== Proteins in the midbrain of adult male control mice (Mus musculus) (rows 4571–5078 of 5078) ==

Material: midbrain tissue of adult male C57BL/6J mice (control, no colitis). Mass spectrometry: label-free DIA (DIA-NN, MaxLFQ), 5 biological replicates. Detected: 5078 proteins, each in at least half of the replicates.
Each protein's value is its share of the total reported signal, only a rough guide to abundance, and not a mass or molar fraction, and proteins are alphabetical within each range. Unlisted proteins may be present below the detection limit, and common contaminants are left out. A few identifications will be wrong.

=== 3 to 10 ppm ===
  Abca1, Phospholipid-transporting ATPase ABCA1
  Abca5, Cholesterol transporter ABCA5
  Abcd2, ATP-binding cassette sub-family D member 2
  Accs, 1-aminocyclopropane-1-carboxylate synthase-like protein 1
  Ache, Acetylcholinesterase
  Adgrb1, Adhesion G protein-coupled receptor B1
  Adgrg1, Adhesion G-protein coupled receptor G1
  Adgrl2, Adhesion G protein-coupled receptor L2
  Agps, Alkyldihydroxyacetonephosphate synthase, peroxisomal
  Aif1, Allograft inflammatory factor 1
  Aifm2, Ferroptosis suppressor protein 1
  Ajm1, Apical junction component 1 homolog
  Aldh3b1, Aldehyde dehydrogenase family 3 member B1
  Ambra1, Activating molecule in BECN1-regulated autophagy protein 1
  Ankrd34a, Ankyrin repeat domain 34A
  Ankrd44, Serine/threonine-protein phosphatase 6 regulatory ankyrin repeat subunit B
  Ap5b1, AP-5 complex subunit beta-1
  Apbb2, Amyloid beta precursor protein binding family B member 2
  Apoo, MICOS complex subunit Mic26
  Appbp2, Amyloid protein-binding protein 2
  Aqr, RNA helicase aquarius
  Arap2, Arf-GAP with Rho-GAP domain, ANK repeat and PH domain-containing protein 2
  Asb1, Ankyrin repeat and SOCS box protein 1
  Astn1, Astrotactin-1
  Astn2, Astrotactin-2
  Atl3, Atlastin-3
  Atp8a2, Phospholipid-transporting ATPase IB
  Atxn1, Ataxin-1
  B4galnt1, Beta-1,4 N-acetylgalactosaminyltransferase 1
  Bbs4, BBSome complex member BBS4
  Bbs5, BBSome complex member BBS5
  Bcap29, B-cell receptor-associated protein 29
  Bcl11a, BCL11 transcription factor A
  Bicd1, Protein bicaudal D homolog 1
  Bloc1s1, Biogenesis of lysosome-related organelles complex 1 subunit 1
  Bnip2, BCL2/adenovirus E1B 19 kDa protein-interacting protein 2
  Btaf1, B-TFIID TATA-box-binding protein-associated factor 1
  Btbd1, BTB/POZ domain-containing protein 1
  Ca3, Carbonic anhydrase 3
  Cacna1b, Voltage-dependent N-type calcium channel subunit alpha-1B
  Cacna2d3, Voltage-dependent calcium channel subunit alpha-2/delta-3
  Cacnb1, Voltage-dependent L-type calcium channel subunit beta-1
  Capn10, Calpain-10
  Capza1, F-actin-capping protein subunit alpha-1
  Carmil3, Capping protein, Arp2/3 and myosin-I linker protein 3
  Carns1, Carnosine synthase 1
  Cavin2, Caveolae-associated protein 2
  Cd99l2, CD99 antigen-like protein 2
  Cdan1, Codanin-1
  Cdk5r2, Cyclin-dependent kinase 5 activator 2
  Cdkl5, Cyclin-dependent kinase-like 5
  Celf2, CUGBP Elav-like family member 2
  Cep131, Centrosomal protein of 131 kDa
  Cep43, Centrosomal protein 43
  Cetn2, Centrin-2
  Cfap300, Cilia- and flagella-associated protein 300
  Cfap410, Cilia- and flagella-associated protein 410
  Cfh, Complement factor H
  Chd2, Chromodomain-helicase-DNA-binding protein 2
  Chmp2a, Charged multivesicular body protein 2a
  Chn2, Chimaerin
  Clgn, Calmegin
  Cnot11, CCR4-NOT transcription complex subunit 11
  Cnot6l, CCR4-NOT transcription complex subunit 6-like
  Coq8b, Atypical kinase COQ8B, mitochondrial
  Cry2, Cryptochrome-2
  Cryba4, Beta-crystallin A4
  Csf1r, Macrophage colony-stimulating factor 1 receptor
  Ctsc, Dipeptidyl peptidase 1
  Cyth3, Cytohesin-3
  D2hgdh, D-2-hydroxyglutarate dehydrogenase, mitochondrial
  D3Ertd751e, UPF0462 protein C4orf33 homolog
  Dagla, Diacylglycerol lipase-alpha
  Dapk1, Death-associated protein kinase 1
  Dars2, Aspartate--tRNA ligase, mitochondrial
  Dcx, Neuronal migration protein doublecortin
  Ddx18, ATP-dependent RNA helicase DDX18
  Ddx24, ATP-dependent RNA helicase DDX24
  Ddx27, Probable ATP-dependent RNA helicase DDX27
  Ddx39a, ATP-dependent RNA helicase DDX39A
  Ddx41, Probable ATP-dependent RNA helicase DDX41
  Ddx59, Probable ATP-dependent RNA helicase DDX59
  Dennd6a, Protein DENND6A
  Dhx16, DEAH (Asp-Glu-Ala-His) box polypeptide 16
  Dimt1, Dimethyladenosine transferase
  Dnal1, Dynein axonemal light chain 1
  Dohh, Deoxyhypusine hydroxylase
  Dsp, Desmoplakin
  Dync2i1, Cytoplasmic dynein 2 intermediate chain 1
  Dzip3, E3 ubiquitin-protein ligase DZIP3
  Eed, Polycomb protein EED
  Eeig1, Early estrogen-induced gene 1 protein
  Eif4enif1, Eukaryotic translation initiation factor 4E transporter
  Endou, Uridylate-specific endoribonuclease
  Ep400, E1A-binding protein p400
  Ephb2, Ephrin type-B receptor 2
  Eral1, GTPase Era, mitochondrial
  Fam110b, Protein FAM110B
  Fam171b, Protein FAM171B
  Fam184a, Family with sequence similarity 184, member A
  Fam3c, Protein FAM3C
  Fbxo33, F-box only protein 33
  Fbxo9, F-box only protein 9
  Fgfr1op2, FGFR1 oncogene partner 2 homolog
  Fgfr3, Fibroblast growth factor receptor 3
  Frmpd3, FERM and PDZ domain-containing 3
  Frmpd4, FERM and PDZ domain-containing protein 4
  Fuca2, Plasma alpha-L-fucosidase
  Gas6, Growth arrest-specific protein 6
  Glipr2, Golgi-associated plant pathogenesis-related protein 1
  Gorasp1, Golgi reassembly-stacking protein 1
  Gpat3, Glycerol-3-phosphate acyltransferase 3
  Gpat4, Glycerol-3-phosphate acyltransferase 4
  Gria1, Glutamate receptor 1
  Gria3, Glutamate receptor 3
  Grid2ip, Delphilin
  Grm3, Metabotropic glutamate receptor 3
  Gse1, Genetic suppressor element 1
  Gtpbp8, GTP-binding protein 8
  Hdac3, Histone deacetylase 3
  Hdac9, Histone deacetylase 9
  Heatr5a, HEAT repeat-containing protein 5A
  Hebp1, Heme-binding protein 1
  Hecw1, E3 ubiquitin-protein ligase HECW1
  Herc2, E3 ubiquitin-protein ligase HERC2
  Hmbs, Porphobilinogen deaminase
  Hnrnpf, Heterogeneous nuclear ribonucleoprotein F
  Homer3, Homer protein homolog 3
  Hspbap1, HSPB1-associated protein 1
  Hspg2, Basement membrane-specific heparan sulfate proteoglycan core protein
  Ift122, Intraflagellar transport protein 122 homolog
  Ift172, Intraflagellar transport protein 172 homolog
  Ift56, Intraflagellar transport protein 56
  Ift57, Intraflagellar transport protein 57 homolog
  Ift88, Intraflagellar transport protein 88 homolog
  Igsf1, Immunoglobulin superfamily member 1
  Ilrun, Protein ILRUN
  Inpp5d, Phosphatidylinositol 3,4,5-trisphosphate 5-phosphatase 1
  Ints10, Integrator complex subunit 10
  Ints4, Integrator complex subunit 4
  Ints7, Integrator complex subunit 7
  Ipo8, Importin-8
  Iqsec2, IQ motif and SEC7 domain-containing protein 2
  Isoc2b, Isochorismatase domain-containing protein 2B
  Itfg1, T-cell immunomodulatory protein
  Itih4, Inter alpha-trypsin inhibitor, heavy chain 4
  Jup, Junction plakoglobin
  Kctd3, BTB/POZ domain-containing protein KCTD3
  Kiaa0319l, Dyslexia-associated protein KIAA0319-like protein
  Kidins220, Kinase D-interacting substrate 220
  Klhl20, Kelch-like protein 20
  Kpna2, Importin subunit alpha-1
  Lamtor2, Ragulator complex protein LAMTOR2
  Lima1, LIM domain and actin-binding protein 1
  Limd1, LIM domain-containing protein 1
  Lpgat1, Acyl-CoA:lysophosphatidylglycerol acyltransferase 1
  Lrch2, Leucine-rich repeat and calponin homology domain-containing protein 2
  Lrrc7, Leucine-rich repeat-containing protein 7
  Lrrk2, Leucine-rich repeat serine/threonine-protein kinase 2
  Man2a2, Alpha-mannosidase 2x
  Mapk7, Mitogen-activated protein kinase 7
  Mark3, MAP/microtubule affinity-regulating kinase 3
  Mcf2l, Guanine nucleotide exchange factor DBS
  Mcm2, DNA replication licensing factor MCM2
  Mctp1, Multiple C2 and transmembrane domain-containing protein 1
  Med17, Mediator of RNA polymerase II transcription subunit 17
  Mfsd3, Major facilitator superfamily domain-containing protein 3
  Mknk1, MAP kinase-interacting serine/threonine-protein kinase 1
  Morf4l1, Mortality factor 4-like protein 1
  Mpg, DNA-3-methyladenine glycosylase
  Mprip, Myosin phosphatase Rho-interacting protein
  Mrpl41, Large ribosomal subunit protein mL41
  Mrpl49, Large ribosomal subunit protein mL49
  Mta3, Metastasis-associated protein MTA3
  Mtfmt, Methionyl-tRNA formyltransferase, mitochondrial
  Mtmr12, Myotubularin-related protein 12
  Mtmr14, Phosphatidylinositol-3,5-bisphosphate 3-phosphatase MTMR14
  Mtnd4, NADH-ubiquinone oxidoreductase chain 4
  Mvb12b, Multivesicular body subunit 12B
  Myrip, Rab effector MyRIP
  Nadsyn1, Glutamine-dependent NAD(+) synthetase
  Nbn, Nibrin
  Ncoa5, Nuclear receptor coactivator 5
  Ndfip1, NEDD4 family-interacting protein 1
  Ndufb9, NADH dehydrogenase [ubiquinone] 1 beta subcomplex subunit 9
  Nes, Nestin
  Nf2, Merlin
  Nfyc, Nuclear transcription factor Y subunit gamma
  Ngdn, Neuroguidin
  Nmnat1, Nicotinamide/nicotinic acid mononucleotide adenylyltransferase 1
  Nmnat3, Nicotinamide/nicotinic acid mononucleotide adenylyltransferase 3
  Nob1, RNA-binding protein NOB1
  Nol9, Polynucleotide 5'-hydroxyl-kinase NOL9
  Nrp2, Neuropilin-2
  Nt5dc2, 5'-nucleotidase domain-containing 2
  Ntpcr, Cancer-related nucleoside-triphosphatase homolog
  Nucks1, Nuclear ubiquitous casein and cyclin-dependent kinase substrate 1
  Nudt15, Nucleotide triphosphate diphosphatase NUDT15
  Nudt7, Peroxisomal coenzyme A diphosphatase NUDT7
  Nudt8, Mitochondrial coenzyme A diphosphatase NUDT8
  Nup43, Nucleoporin Nup43
  Osbp2, Oxysterol-binding protein 2
  Otulin, Ubiquitin thioesterase otulin
  P2ry12, P2Y purinoceptor 12
  Pabir1, P2R1A-PPP2R2A-interacting phosphatase regulator 1
  Pald1, Paladin
  Pbx1, Pre-B-cell leukemia transcription factor 1
  Pcdh10, Protocadherin 10
  Pcdh17, Protocadherin 17
  Pcsk1, Neuroendocrine convertase 1
  Pde11a, Dual 3',5'-cyclic-AMP and -GMP phosphodiesterase 11A
  Pde8b, High affinity cAMP-specific and IBMX-insensitive 3',5'-cyclic phosphodiesterase 8B
  Peak1, Inactive tyrosine-protein kinase PEAK1
  Pex1, Peroxisomal ATPase PEX1
  Pex7, Peroxisomal targeting signal 2 receptor
  Pfdn5, Prefoldin subunit 5
  Pfkfb3, 6-phosphofructo-2-kinase/fructose-2,6-biphosphatase 3
  Phf3, PHD finger protein 3
  Phrf1, PHD and RING finger domain-containing protein 1
  Plekha2, Pleckstrin homology domain-containing family A member 2
  Plekha5, Pleckstrin homology domain-containing, family A member 5
  Plod2, Procollagen-lysine,2-oxoglutarate 5-dioxygenase 2
  Plppr4, Phospholipid phosphatase-related protein type 4
  Plxna2, Plexin-A2
  Plxnb3, Plexin-B3
  Poglut3, Protein O-glucosyltransferase 3
  Pogz, Pogo transposable element with ZNF domain
  Polr3c, DNA-directed RNA polymerase III subunit RPC3
  Pop1, Processing of 1, ribonuclease P/MRP family, (S. cerevisiae)
  Ppp2r1b, Serine/threonine-protein phosphatase 2A 65 kDa regulatory subunit A beta isoform
  Prag1, Inactive tyrosine-protein kinase PRAG1
  Prcc, Papillary Renal Cell carcinoma (Translocation-associated)
  Prelp, Prolargin
  Prkcq, Protein kinase C theta type
  Prkrip1, PRKR-interacting protein 1
  Prmt3, Protein arginine N-methyltransferase 3
  Prmt6, Protein arginine N-methyltransferase 6
  Psd, PH and SEC7 domain-containing protein 1
  Psmb10, Proteasome subunit beta type-10
  Ptdss1, Phosphatidylserine synthase 1
  Ptpn6, Tyrosine-protein phosphatase non-receptor type 6
  Pwp1, Periodic tryptophan protein 1 homolog
  Pxn, Paxillin
  Q9D937, Uncharacterized protein C11orf98 homolog
  Rab33b, Ras-related protein Rab-33B
  Rabl2, Rab-like protein 2A
  Rabl3, Rab-like protein 3
  Ralgapa2, Ral GTPase-activating protein subunit alpha-2
  Rasa2, Ras GTPase-activating protein 2
  Rbl2, Retinoblastoma-like protein 2
  Rbm15, RNA-binding protein 15
  Rbm4/Rbm4b, RNA-binding protein 4
  Rc3h1, Roquin-1
  Rcan3, Calcipressin-3
  Rfc5, Replication factor C subunit 5
  Rfk, Riboflavin kinase
  Rfx1, MHC class II regulatory factor RFX1
  Ripor2, Rho family-interacting cell polarization regulator 2
  Rnf213, E3 ubiquitin-protein ligase RNF213
  Rora, Nuclear receptor ROR-alpha
  Rpia, Ribose-5-phosphate isomerase
  Rps24, Small ribosomal subunit protein eS24
  Rps6kb2, Ribosomal protein S6 kinase beta-2
  Rsph1, Radial spoke head 1 homolog
  Rtl1, Retrotransposon-like protein 1
  Rtn4rl2, Reticulon-4 receptor-like 2
  Samd4b, Protein Smaug homolog 2
  Sanbr, SANT and BTB domain regulator of class switch recombination
  Scarb2, Lysosome membrane protein 2
  Sde2, Splicing regulator SDE2
  Sec24a, Protein transport protein Sec24A
  Sec61a2, Protein transport protein Sec61 subunit alpha isoform 2
  Sfswap, Splicing factor, suppressor of white-apricot homolog
  Sgk3, Serine/threonine-protein kinase Sgk3
  Sgpl1, Sphingosine-1-phosphate lyase 1
  Sgsh, Heparan N-sulfatase
  Shroom1, Protein Shroom1
  Sike1, Suppressor of IKBKE 1
  Sin3b, Paired amphipathic helix protein Sin3b
  Sipa1l3, Signal-induced proliferation-associated 1-like protein 3
  Slc27a2, Long-chain fatty acid transport protein 2
  Slc39a12, Zinc transporter ZIP12
  Slc4a8, Electroneutral sodium bicarbonate exchanger 1
  Smpd3, Sphingomyelin phosphodiesterase 3
  Spata2, Spermatogenesis-associated protein 2
  Spats2, Spermatogenesis-associated serine-rich protein 2
  Speg, Striated muscle-specific serine/threonine-protein kinase
  Sqstm1, Sequestosome-1
  Srek1, Splicing regulatory glutamine/lysine-rich protein 1
  Srpra, Signal recognition particle receptor subunit alpha
  St8sia1, Alpha-N-acetylneuraminide alpha-2,8-sialyltransferase
  Stard3nl, STARD3 N-terminal-like protein
  Sugp2, SURP and G-patch domain-containing protein 2
  Suox, Sulfite oxidase, mitochondrial
  Surf6, Surfeit locus protein 6
  Synm, Synemin
  Synpo2, Synaptopodin-2
  Syt13, Synaptotagmin-13
  Szrd1, SUZ RNA-binding domain-containing
  Tab3, TGF-beta-activated kinase 1 and MAP3K7-binding protein 3
  Tada3, Transcriptional adapter 3
  Taf6, Transcription initiation factor TFIID subunit 6
  Taf6l, TAF6-like RNA polymerase II p300/CBP-associated factor-associated factor 65 kDa subunit 6L
  Tbc1d14, TBC1 domain family member 14
  Tbc1d19, TBC1 domain family, member 19
  Tbc1d8, TBC1 domain family member 8
  Tbc1d9, TBC1 domain family member 9
  Telo2, Telomere length regulation protein TEL2 homolog
  Tenm4, Teneurin-4
  Tlcd1, TLC domain-containing protein 1
  Tle4, Transducin-like enhancer protein 4
  Tmcc3, Transmembrane and coiled-coil domain protein 3
  Tmco6, Transmembrane and coiled-coil domain-containing protein 6
  Tmem11, Transmembrane protein 11, mitochondrial
  Tmem132a, Transmembrane protein 132A
  Tmem63c, Osmosensitive cation channel TMEM63C
  Tmf1, TATA element modulatory factor
  Tnk2, Activated CDC42 kinase 1
  Top3b, DNA topoisomerase 3-beta-1
  Tprg1l, Tumor protein p63-regulated gene 1-like protein
  Trim26, Tripartite motif-containing protein 26
  Trim56, E3 ubiquitin-protein ligase TRIM56
  Trim65, E3 ubiquitin-protein ligase TRIM65
  Trmt6, tRNA (adenine(58)-N(1))-methyltransferase non-catalytic subunit TRM6
  Trpc4ap, Short transient receptor potential channel 4-associated protein
  Trpm3, Transient receptor potential cation channel subfamily M member 3
  Ttc33, Tetratricopeptide repeat protein 33
  Ttc9c, Tetratricopeptide repeat protein 9C
  Ttll7, Tubulin polyglutamylase TTLL7
  Tut4, Terminal uridylyltransferase 4
  Tut7, Terminal uridylyltransferase 7
  Ubac2, Ubiquitin-associated domain-containing protein 2
  Uhrf2, E3 ubiquitin-protein ligase UHRF2
  Ulk2, Serine/threonine-protein kinase ULK2
  Unc13c, Protein unc-13 homolog C
  Usp34, Ubiquitin carboxyl-terminal hydrolase 34
  Vill, Villin-like protein
  Vma22, Vacuolar ATPase assembly protein VMA22
  Vps54, Vacuolar protein sorting-associated protein 54
  Vrk3, Serine/threonine-protein kinase VRK3
  Wdr19, WD repeat-containing protein 19
  Wdr20, WD repeat-containing protein 20
  Wwp2, NEDD4-like E3 ubiquitin-protein ligase WWP2
  Xiap, E3 ubiquitin-protein ligase XIAP
  Yeats4, YEATS domain-containing protein 4
  Zc3h6, Zinc finger CCCH domain-containing protein 6
  Zc3hc1, Zinc finger C3HC-type protein 1
  Zfyve26, Zinc finger FYVE domain-containing protein 26
  Zkscan16, Zinc finger with KRAB and SCAN domains 16
  Znf326, DBIRD complex subunit ZNF326
  Zng1, Zinc-regulated GTPase metalloprotein activator 1
  Zrsr2-ps1, U2 small nuclear ribonucleoprotein auxiliary factor 35 kDa subunit-related protein 2-like
  Zwint, Outer kinetochore KNL1 complex subunit ZWINT

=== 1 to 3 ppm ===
  Aar2, Protein AAR2 homolog
  Abcb9, ABC-type oligopeptide transporter ABCB9
  Abtb2, Ankyrin repeat and BTB/POZ domain-containing protein 2
  Acot8, Acyl-coenzyme A thioesterase 8
  Adcy9, Adenylate cyclase type 9
  Aldh1a2, Retinal dehydrogenase 2
  Ankfn1, Ankyrin-repeat and fibronectin type III domain-containing 1
  Aox1, Aldehyde oxidase 1
  Ap4b1, AP-4 complex subunit beta-1
  Armcx4, Armadillo repeat-containing, X-linked 4
  Asphd1, Aspartate beta-hydroxylase domain-containing protein 1
  Atg14, Beclin 1-associated autophagy-related key regulator
  Atp1b3, Sodium/potassium-transporting ATPase subunit beta-3
  Atxn1l, Ataxin-1-like
  Bptf, Bromodomain PHD finger transcription factor
  Brms1l, Breast cancer metastasis-suppressor 1-like protein
  Ca4, Carbonic anhydrase 4
  Chuk, Inhibitor of nuclear factor kappa-B kinase subunit alpha
  Cmtm4, CKLF-like MARVEL transmembrane domain-containing protein 4
  Crtc2, CREB-regulated transcription coactivator 2
  Csnk1g3, Casein kinase I isoform gamma-3
  Cwc22, Pre-mRNA-splicing factor CWC22 homolog
  Cyhr1, Cysteine and histidine-rich protein 1
  Cyp2j9, Cytochrome P450 CYP2J9
  Dchs1, Protocadherin-16
  Dicer1, Endoribonuclease Dicer
  Dis3l, DIS3-like exonuclease 1
  Dock11, Dedicator of cytokinesis protein 11
  Dusp15, Dual specificity protein phosphatase 15
  Ecd, Protein ecdysoneless homolog
  Eeig2, EEIG family member 2
  Egfr, Epidermal growth factor receptor
  Epc1, Enhancer of polycomb homolog 1
  Eps8l1, Epidermal growth factor receptor kinase substrate 8-like protein 1
  Fam135a, Protein FAM135A
  Fam234a, Protein FAM234A
  Fam98a, Protein FAM98A
  Fem1b, Protein fem-1 homolog B
  Fhod1, FH1/FH2 domain-containing protein 1
  Fn1, Fibronectin
  Fnbp4, Formin-binding protein 4
  Foxo1, Forkhead box protein O1
  Frmpd1, FERM and PDZ domain-containing protein 1
  Fyttd1, UAP56-interacting factor
  Gnpnat1, Glucosamine 6-phosphate N-acetyltransferase
  Golph3, Golgi phosphoprotein 3
  Grid1, Glutamate receptor ionotropic, delta-1
  Grip1, Glutamate receptor-interacting protein 1
  Grk5, G protein-coupled receptor kinase 5
  Gstcd, Glutathione S-transferase C-terminal domain-containing protein
  Gtf2h4, General transcription factor IIH subunit 4
  Gvin1, Interferon-induced very large GTPase 1
  Hmgn5, High mobility group nucleosome-binding domain-containing protein 5
  Il1rap, Interleukin-1 receptor accessory protein
  Irak1, Interleukin-1 receptor-associated kinase 1
  Jak1, Tyrosine-protein kinase JAK1
  Josd1, Josephin-1
  Katnip, Katanin-interacting protein
  Kcnma1, Calcium-activated potassium channel subunit alpha-1
  Kctd12b, Potassium channel tetramerisation domain-containing 12b
  Kctd17, Potassium channel tetramerisation domain-containing 17
  Klhl9, Kelch-like protein 9
  Lamb2, Laminin subunit beta-2
  Lmtk2, Serine/threonine-protein kinase LMTK2
  Lpcat2, Lysophosphatidylcholine acyltransferase 2
  Lrp1b, Low-density lipoprotein receptor-related protein 1B
  Lsp1, Lymphocyte-specific protein 1
  Maged1, Melanoma-associated antigen D1
  Man1a1, Mannosyl-oligosaccharide 1,2-alpha-mannosidase IA
  Manba, Beta-mannosidase
  Marchf5, E3 ubiquitin-protein ligase MARCHF5
  Mef2a, Myocyte-specific enhancer factor 2A
  Megf8, Multiple epidermal growth factor-like domains protein 8
  Mfhas1, Malignant fibrous histiocytoma-amplified sequence 1 homolog
  Mif4gd, MIF4G domain-containing protein
  Mrgbp, MRG/MORF4L-binding protein
  Mroh1, Maestro heat-like repeat-containing protein family member 1
  Mrps35, Small ribosomal subunit protein mS35
  Msh3, DNA mismatch repair protein Msh3
  Ncor1, Nuclear receptor corepressor 1
  Nde1, Nuclear distribution protein nudE homolog 1
  Ndufa5, NADH dehydrogenase [ubiquinone] 1 alpha subcomplex subunit 5
  Necab1, N-terminal EF-hand calcium-binding protein 1
  Nfx1, Transcriptional repressor NF-X1
  Nid2, Nidogen-2
  Nphp4, Nephrocystin-4
  Pard3, Partitioning defective 3 homolog
  Peli1, E3 ubiquitin-protein ligase pellino homolog 1
  Pfkfb4, 6-phosphofructo-2-kinase/fructose-2,6-bisphosphatase 4
  Phf23, PHD finger protein 23
  Pkp4, Plakophilin-4
  Pnpla2, Patatin-like phospholipase domain-containing protein 2
  Ppp4r3b, Serine/threonine-protein phosphatase 4 regulatory subunit 3B
  Ppwd1, Peptidylprolyl isomerase domain and WD repeat-containing protein 1
  Prmt9, Protein arginine N-methyltransferase 9
  Prpf39, Pre-mRNA-processing factor 39
  Prrc1, Protein PRRC1
  Ptcd1, Pentatricopeptide repeat-containing protein 1, mitochondrial
  Ptgs2, Prostaglandin G/H synthase 2
  Ptprg, Receptor-type tyrosine-protein phosphatase gamma
  Ptprr, Receptor-type tyrosine-protein phosphatase R
  Qsox1, Sulfhydryl oxidase 1
  Rab11fip2, Rab11 family-interacting protein 2
  Rab26, Ras-related protein Rab-26
  Rapgefl1, Rap guanine nucleotide exchange factor-like 1
  Rfc1, Replication factor C subunit 1
  Rgs12, Regulator of G-protein signaling 12
  Ric1, Guanine nucleotide exchange factor subunit RIC1
  Rpf2, Ribosome production factor 2 homolog
  Rusc2, AP-4 complex accessory subunit RUSC2
  Scaf1, Splicing factor, arginine/serine-rich 19
  Scn1a, Sodium channel protein type 1 subunit alpha
  Sec62, Translocation protein SEC62
  Slc39a7, Zinc transporter SLC39A7
  Smug1, Single-strand selective monofunctional uracil DNA glycosylase
  Snx8, Sorting nexin-8
  Sod3, Extracellular superoxide dismutase [Cu-Zn]
  Stag1, Cohesin subunit SA-1
  Stau2, Double-stranded RNA-binding protein Staufen homolog 2
  Sugct, Succinyl-CoA:glutarate CoA-transferase
  Supt7l, STAGA complex 65 subunit gamma
  Syt3, Synaptotagmin-3
  Tamalin, General receptor for phosphoinositides 1-associated scaffold protein
  Tcp11l2, T-complex protein 11-like protein 2
  Thoc6, THO complex subunit 6 homolog
  Tia1, Cytotoxic granule associated RNA binding protein TIA1
  Tmem94, Transmembrane protein 94
  Tnks, Poly [ADP-ribose] polymerase tankyrase-1
  Traf7, E3 ubiquitin-protein ligase TRAF7
  Trpv2, Transient receptor potential cation channel subfamily V member 2
  Tti1, TELO2-interacting protein 1 homolog
  Tubb1, Tubulin beta-1 chain
  Tulp4, Tubby-related protein 4
  Ubxn4, UBX domain-containing protein 4
  Ufm1, Ubiquitin-fold modifier 1
  Ugt8, 2-hydroxyacylsphingosine 1-beta-galactosyltransferase
  Use1, Vesicle transport protein USE1
  Vps37b, Vacuolar protein sorting-associated protein 37B
  Vwf, von Willebrand factor
  Wdfy1, WD repeat and FYVE domain-containing protein 1
  Wdr55, WD repeat-containing protein 55
  Wdr59, GATOR2 complex protein WDR59
  Wsb2, WD repeat and SOCS box-containing protein 2
  Wtap, Pre-mRNA-splicing regulator WTAP
  Yod1, Ubiquitin thioesterase OTU1
  Ypel5, Protein yippee-like 5
  Zeb1, Zinc finger E-box-binding homeobox 1
  Zmpste24, CAAX prenyl protease 1 homolog
  Zmynd8, Zinc finger, MYND-type-containing 8
  Znf318, Zinc finger protein 318
  Znf512, Zinc finger protein 512
  Znf536, Zinc finger protein 536
  Znf622, Cytoplasmic 60S subunit biogenesis factor ZNF622

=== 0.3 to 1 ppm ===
  Hax1, HCLS1-associated protein X-1
  Ryr3, Ryanodine receptor 3